CD3EAP – CD3e molecule associated protein in Bos taurus

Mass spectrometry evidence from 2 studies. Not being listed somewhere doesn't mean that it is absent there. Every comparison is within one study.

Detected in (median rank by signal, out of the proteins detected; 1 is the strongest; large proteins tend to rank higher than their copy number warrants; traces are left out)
MDBK cells (Bos taurus with Caprine alphaherpesvirus 1): rank 1300 of 3100 (1 study)
MDBK cells: rank 1400 of 3100 (1 study)
testis: rank 2400 of 4400 (1 study)